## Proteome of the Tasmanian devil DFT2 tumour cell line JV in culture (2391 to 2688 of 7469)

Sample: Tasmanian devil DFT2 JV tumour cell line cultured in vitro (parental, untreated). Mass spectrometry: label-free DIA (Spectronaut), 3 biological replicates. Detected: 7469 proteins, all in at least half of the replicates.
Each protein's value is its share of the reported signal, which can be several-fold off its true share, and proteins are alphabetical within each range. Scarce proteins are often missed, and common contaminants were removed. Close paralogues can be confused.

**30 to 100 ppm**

| gene name | description |
| --- | --- |
| A0A7N4PAL2 | Groucho/TLE N-terminal Q-rich domain-containing protein |
| ABCF3 | ATP binding cassette subfamily F member 3 |
| ABHD12 | Abhydrolase domain containing 12, lysophospholipase |
| ACBD3 | Acyl-CoA binding domain containing 3 |
| ACSBG2 | AMP-dependent synthetase/ligase domain-containing protein |
| ACSL4 | AMP-dependent synthetase/ligase domain-containing protein |
| ADSS1 | Adenylosuccinate synthetase isozyme 1 |
| AFG3L2 | AFG3 like matrix AAA peptidase subunit 2 |
| AGFG1 | ArfGAP with FG repeats 1 |
| AK5 | Adenylate kinase 5 |
| AMFR | Autocrine motility factor receptor |
| ANKHD1 | Ankyrin repeat and KH domain containing 1 |
| AP1S2 | AP complex subunit sigma |
| AP3M1 | AP-3 complex subunit mu-1 |
| AP3S1 | Adaptor related protein complex 3 subunit sigma 1 |
| APAF1 | Apoptotic peptidase activating factor 1 |
| APH1B | Gamma-secretase subunit APH-1 |
| ARFIP2 | ADP ribosylation factor interacting protein 2 |
| ARIH1 | RBR-type E3 ubiquitin transferase |
| ARL15 | ADP ribosylation factor like GTPase 15 |
| ARMT1 | Sugar phosphate phosphatase |
| ASPM | Assembly factor for spindle microtubules |
| ATG7 | Ubiquitin-like modifier-activating enzyme ATG7 |
| ATP23 | Mitochondrial inner membrane protease ATP23 |
| ATP6V1H | V-type proton ATPase subunit H |
| AXL | receptor protein-tyrosine kinase |
| BAZ1B | Bromodomain adjacent to zinc finger domain 1B |
| BICD1 | BICD cargo adaptor 1 |
| BPNT2 | 3'(2'), 5'-bisphosphate nucleotidase 2 |
| CALD1 | Caldesmon 1 |
| CAMK2B | calcium/calmodulin-dependent protein kinase |
| CAP2 | Adenylyl cyclase-associated protein |
| CCDC50 | Coiled-coil domain containing 50 |
| CD47 | Leukocyte surface antigen CD47 |
| CDC40 | Cell division cycle 40 |
| CDC73 | Cell division cycle 73 |
| CEBPZ | CCAAT-binding factor domain-containing protein |
| CGGBP1 | CGG triplet repeat binding protein 1 |
| CHUK | Inhibitor of nuclear factor kappa-B kinase subunit alpha |
| CLCC1 | Chloride channel CLIC-like protein 1 |
| CLEC16A | C-type lectin domain containing 16A |
| CLPX | Caseinolytic mitochondrial matrix peptidase chaperone subunit X |
| CLTB | Clathrin light chain |
| CLUAP1 | Clusterin associated protein 1 |
| CNOT10 | CCR4-NOT transcription complex subunit 10 |
| CNPY4 | Canopy FGF signaling regulator 4 |
| COASY | Coenzyme A synthase |
| COMMD2 | COMM domain containing 2 |
| COPS3 | COP9 signalosome subunit 3 |
| CPXM1 | Carboxypeptidase X, M14 family member 1 |
| CRK | CRK proto-oncogene, adaptor protein |
| CZIB | CXXC motif containing zinc binding protein |
| DCLK2 | Doublecortin like kinase 2 |
| DCTN5 | Dynactin subunit 5 |
| DDX47 | RNA helicase |
| DEGS1 | sphingolipid 4-desaturase |
| DNAAF5 | Dynein axonemal assembly factor 5 |
| DNAJC8 | DnaJ heat shock protein family (Hsp40) member C8 |
| DNAJC9 | DnaJ heat shock protein family (Hsp40) member C9 |
| DPYSL4 | Dihydropyrimidinase like 4 |
| DSTYK | Dual serine/threonine and tyrosine protein kinase |
| EHHADH | Enoyl-CoA hydratase and 3-hydroxyacyl CoA dehydrogenase |
| EMD | LEM domain-containing protein |
| ENAH | ENAH actin regulator |
| EPHB2 | receptor protein-tyrosine kinase |
| EPN3 | Epsin 3 |
| ERAP1 | Endoplasmic reticulum aminopeptidase 1 |
| ESYT2 | Extended synaptotagmin 2 |
| EXD2 | Exonuclease 3'-5' domain containing 2 |
| EXOSC3 | Ribosomal RNA-processing protein 40 |
| EXOSC9 | Exosome complex component RRP45 |
| FABP3 | Cytosolic fatty-acid binding proteins domain-containing protein |
| FAM118B | Protein FAM118B |
| FAM20B | FAM20B glycosaminoglycan xylosylkinase |
| FANCI | FA complementation group I |
| FBXL12 | F-box domain-containing protein |
| FDFT1 | Squalene synthase |
| FKBP8 | peptidylprolyl isomerase |
| FLAD1 | FAD synthase |
| FNDC3A | Fibronectin type III domain containing 3A |
| FSD1 | Fibronectin type III and SPRY domain containing 1 |
| FYN | Tyrosine-protein kinase |
| G3VB27 | Spliceosome-associated protein CWC15 homolog |
| GALNT2 | Polypeptide N-acetylgalactosaminyltransferase |
| GIT2 | GIT ArfGAP 2 |
| GLTP | Glycolipid transfer protein |
| GNA13 | G protein subunit alpha 13 |
| GOLIM4 | Golgi integral membrane protein 4 |
| GOLT1B | Golgi transport 1B |
| GPC4 | Glypican 4 |
| GPKOW | G-patch domain and KOW motifs-containing protein |
| GPSM2 | G protein signaling modulator 2 |
| GPX8 | Glutathione peroxidase |
| GTF2F2 | General transcription factor IIF subunit 2 |
| GTPBP3 | GTP binding protein 3, mitochondrial |
| HEXIM1 | HEXIM P-TEFb complex subunit 1 |
| HSDL1 | Hydroxysteroid dehydrogenase like 1 |
| HSPA14 | Heat shock protein family A (Hsp70) member 14 |
| IREB2 | Iron responsive element binding protein 2 |
| IRF2BP2 | Interferon regulatory factor 2 binding protein 2 |
| ISCA2 | Iron-sulfur cluster assembly 2 |
| ITGA4 | Integrin subunit alpha 4 |
| ITGB8 | Integrin beta |
| ITIH5 | Inter-alpha-trypsin inhibitor heavy chain 5 |
| KCTD12 | Potassium channel tetramerization domain containing 12 |
| KDM2A | Lysine demethylase 2A |
| KIFC1 | Kinesin-like protein |
| KLHDC4 | Kelch domain containing 4 |
| KRR1 | KRR1 small subunit processome component |
| LAMTOR4 | Ragulator complex protein LAMTOR4 |
| LARP4 | La ribonucleoprotein 4 |
| LCMT1 | Leucine carboxyl methyltransferase 1 |
| LOC100914950 | AAA+ ATPase domain-containing protein |
| LOC100919047 | Ceramide synthase 4 |
| LOC100919810 | Transmembrane 9 superfamily member |
| LOC100919897 | LAS1 like ribosome biogenesis factor |
| LOC100921442 | LRR binding FLII interacting protein 1 |
| LOC100922607 | Cytochrome b5 heme-binding domain-containing protein |
| LOC100928839 | NADH-cytochrome b5 reductase |
| LOC100929393 | DJ-1/PfpI domain-containing protein |
| LOC100929673 | Histone H2B |
| LOC100930150 | Sepiapterin reductase |
| LOC100932429 | Inter-alpha-trypsin inhibitor heavy chain 4 |
| LOC100932783 | NADP-dependent oxidoreductase domain-containing protein |
| LOC111719270 | Cytochrome c oxidase subunit |
| LRRC40 | Leucine rich repeat containing 40 |
| LYRM1 | LYR motif containing 1 |
| MAP2 | Microtubule-associated protein |
| MAP3K20 | Mitogen-activated protein kinase kinase kinase 20 |
| MED17 | Mediator of RNA polymerase II transcription subunit 17 |
| MED30 | Mediator of RNA polymerase II transcription subunit 30 |
| MEMO1 | Protein MEMO1 |
| METAP1 | Methionine aminopeptidase |
| MICAL1 | F-actin monooxygenase |
| MICOS10 | MICOS complex subunit MIC10 |
| MKI67 | FHA domain-containing protein |
| MPDU1 | Mannose-P-dolichol utilization defect 1 protein |
| MPP7 | MAGUK p55 subfamily member 7 |
| MRPL13 | Mitochondrial ribosomal protein L13 |
| MRPL24 | Large ribosomal subunit protein uL24m |
| MRPL47 | Large ribosomal subunit protein uL29m |
| MRPS28 | Mitochondrial ribosomal protein S28 |
| MRPS31 | Small ribosomal subunit protein mS31 |
| MSI2 | Musashi RNA binding protein 2 |
| MTA3 | Metastasis associated 1 family member 3 |
| MTCH2 | Mitochondrial carrier 2 |
| MTSS1 | MTSS I-BAR domain containing 1 |
| MVK | Mevalonate kinase |
| MYO5A | Myosin VA |
| NAA40 | N-alpha-acetyltransferase 40 |
| NAMPT | Nicotinamide phosphoribosyltransferase |
| NAPG | NSF attachment protein gamma |
| NCAPH | Condensin complex subunit 2 |
| NDRG3 | NDRG family member 3 |
| NDUFA12 | NADH dehydrogenase [ubiquinone] 1 alpha subcomplex subunit 12 |
| NDUFB1 | NADH dehydrogenase [ubiquinone] 1 beta subcomplex subunit 1 |
| NECAP2 | NECAP endocytosis associated 2 |
| NEK7 | NIMA related kinase 7 |
| NELFCD | Negative elongation factor complex member C/D |
| NEMP1 | Nuclear envelope integral membrane protein 1 |
| NF1 | Neurofibromin 1 |
| NFYC | Nuclear transcription factor Y subunit gamma |
| NHLRC2 | NHL repeat containing 2 |
| NIPBL | Nipped-B protein |
| NOC4L | Nucleolar complex associated 4 homolog |
| NOL6 | Nucleolar protein 6 |
| NOP10 | Nucleolar protein 10 |
| NPM3 | Nucleophosmin/nucleoplasmin 3 |
| NRF1 | Nuclear respiratory factor 1 |
| NT5C2 | 5'-nucleotidase, cytosolic II |
| NTMT1 | N-terminal Xaa-Pro-Lys N-methyltransferase 1 |
| NUB1 | Negative regulator of ubiquitin like proteins 1 |
| NUBP2 | Cytosolic Fe-S cluster assembly factor NUBP2 |
| NUFIP1 | C2H2-type domain-containing protein |
| NUMB | Protein numb homolog |
| NUP37 | Nucleoporin 37 |
| NUP88 | Nucleoporin 88 |
| OCIAD1 | OCIA domain-containing protein 1 |
| OSGEP | N(6)-L-threonylcarbamoyladenine synthase |
| OTULIN | OTU deubiquitinase with linear linkage specificity |
| OXA1L | OXA1L mitochondrial inner membrane protein |
| PAAF1 | Proteasomal ATPase associated factor 1 |
| PALS2 | Protein associated with LIN7 2, MAGUK p55 family member |
| PARVA | Parvin alpha |
| PBDC1 | Polysaccharide biosynthesis domain-containing protein |
| PBRM1 | Polybromo 1 |
| PCBP4 | Poly(rC) binding protein 4 |
| PDCL3 | Phosducin like 3 |
| PDXDC1 | Pyridoxal dependent decarboxylase domain containing 1 |
| PITPNA | Phosphatidylinositol transfer protein alpha |
| PLCG1 | 1-phosphatidylinositol 4,5-bisphosphate phosphodiesterase gamma |
| PLPP6 | Phospholipid phosphatase 6 |
| PLRG1 | Pleiotropic regulator 1 |
| POLR1E | RNA polymerase I subunit E |
| POLR2G | DNA-directed RNA polymerase subunit |
| PPM1A | protein-serine/threonine phosphatase |
| PPP1R14B | Protein phosphatase 1 regulatory subunit 14 |
| PPP4R2 | Protein phosphatase 4 regulatory subunit 2 |
| PPP4R3A | Serine/threonine-protein phosphatase 4 regulatory subunit 3-like central domain-containing protein |
| PPP6R3 | Protein phosphatase 6 regulatory subunit 3 |
| PREB | Prolactin regulatory element-binding protein |
| PRKAG2 | Protein kinase AMP-activated non-catalytic subunit gamma 2 |
| PRKAR2B | Protein kinase cAMP-dependent type II regulatory subunit beta |
| PRKCA | Protein kinase C |
| PRMT3 | Protein arginine methyltransferase 3 |
| PRPF3 | U4/U6 small nuclear ribonucleoprotein Prp3 |
| PRPF4B | Serine/threonine-protein kinase PRP4 homolog |
| PTBP2 | Polypyrimidine tract binding protein 2 |
| PTCD3 | Small ribosomal subunit protein mS39 |
| PTPN11 | Tyrosine-protein phosphatase non-receptor type |
| PTPN23 | Protein tyrosine phosphatase non-receptor type 23 |
| PUM1 | Pumilio RNA binding family member 1 |
| PUM3 | PUM-HD domain-containing protein |
| RAB38 | Ras-related protein Rab |
| RABGGTA | Geranylgeranyl transferase type-2 subunit alpha |
| RABL6 | RAB, member RAS oncogene family like 6 |
| RBFOX2 | RNA binding protein fox-1 homolog 2 |
| RCL1 | RNA terminal phosphate cyclase like 1 |
| RFC3 | Replication factor C subunit 3 |
| RGCC | Regulator of cell cycle |
| RNASEH2B | Ribonuclease H2 subunit B |
| RO60 | Ro60, Y RNA binding protein |
| RP2 | Protein XRP2 |
| RPAP3 | RNA-polymerase II-associated protein 3-like C-terminal domain-containing protein |
| RPRD1A | Regulation of nuclear pre-mRNA domain-containing protein |
| RPS6KB1 | Ribosomal protein S6 kinase |
| SARS2 | serine--tRNA ligase |
| SELENOT | Selenoprotein T |
| SETD3 | protein-histidine N-methyltransferase |
| SF3A2 | Splicing factor 3a subunit 2 |
| SFXN5 | FIP-RBD domain-containing protein |
| SHCBP1 | Right handed beta helix domain-containing protein |
| SIL1 | SIL1 nucleotide exchange factor |
| SLC30A7 | Zinc transporter |
| SLC4A2 | Anion exchange protein |
| SLC66A3 | Solute carrier family 66 member 3 |
| SLC7A1 | Solute carrier family 7 member 1 |
| SLFN11 | Schlafen AlbA-2 domain-containing protein |
| SLK | non-specific serine/threonine protein kinase |
| SMARCD1 | SWI/SNF related, matrix associated, actin dependent regulator of chromatin, subfamily d, member 1 |
| SMYD5 | Histone-lysine N-trimethyltransferase SMYD5 |
| SNX27 | Sorting nexin 27 |
| SNX32 | Sorting nexin 32 |
| SNX7 | Sorting nexin 7 |
| SPEN | Spen family transcriptional repressor |
| SPRYD4 | SPRY domain containing 4 |
| SRA1 | Steroid receptor RNA activator 1 |
| SRP9 | Signal recognition particle 9 kDa protein |
| SRSF4 | Serine and arginine rich splicing factor 4 |
| STAMBP | MPN domain-containing protein |
| STAT5B | Signal transducer and activator of transcription |
| STUB1 | STIP1 homology and U-box containing protein 1 |
| STX4 | Syntaxin 4 |
| SUSD2 | Sushi domain containing 2 |
| SYNJ2BP | PDZ domain-containing protein |
| TACC1 | Transforming acidic coiled-coil containing protein 1 |
| TBC1D13 | TBC1 domain family member 13 |
| TBRG4 | RAP domain-containing protein |
| THUMPD3 | THUMP domain containing 3 |
| TIMM17A | Mitochondrial import inner membrane translocase subunit TIM17 |
| TIMM23B | Mitochondrial import inner membrane translocase subunit TIM23 |
| TIMM29 | Translocase of inner mitochondrial membrane 29 |
| TJP1 | Tight junction protein 1 |
| TMED1 | GOLD domain-containing protein |
| TMEM106B | Transmembrane protein 106B |
| TMEM214 | Transmembrane protein 214 |
| TMTC2 | dolichyl-phosphate-mannose--protein mannosyltransferase |
| TOMM22 | Mitochondrial import receptor subunit TOM22 homolog |
| TPBG | Trophoblast glycoprotein |
| TRAPPC3 | Trafficking protein particle complex 3 |
| TRIM25 | Tripartite motif containing 25 |
| TRIM26 | Tripartite motif containing 26 |
| TSNAX | Translin associated factor X |
| TSPAN15 | Tetraspanin 15 |
| TSR2 | Pre-rRNA-processing protein TSR2 homolog |
| TTLL12 | Tubulin tyrosine ligase like 12 |
| TUBGCP3 | Gamma-tubulin complex component |
| TWF2 | Twinfilin actin binding protein 2 |
| UBE2O | Ubiquitin conjugating enzyme E2 O |
| UBE2R2 | UBC core domain-containing protein |
| UBE2Z | Ubiquitin conjugating enzyme E2 Z |
| UBXN4 | UBX domain-containing protein |
| UGGT2 | UDP-glucose glycoprotein glucosyltransferase 2 |
| UIMC1 | BRCA1-A complex subunit RAP80 |
| UQCC2 | Ubiquinol-cytochrome-c reductase complex assembly factor 2 |
| UST | Uronyl 2-sulfotransferase |
| UXS1 | UDP-glucuronic acid decarboxylase 1 |
| VPS18 | Vacuolar protein sorting-associated protein 18 homolog |
| VPS51 | Vacuolar protein sorting-associated protein 51 homolog |
| WDR12 | Ribosome biogenesis protein WDR12 |
| WDR26 | WD repeat domain 26 |
| WLS | Wnt ligand secretion mediator |
| YLPM1 | YLP motif containing 1 |
| YY1 | YY1 transcription factor |
| ZBTB10 | Zinc finger and BTB domain containing 10 |
| ZBTB20 | Zinc finger and BTB domain containing 20 |
| ZC3HC1 | Zinc finger C3HC-type containing 1 |
| ZDHHC24 | Palmitoyltransferase |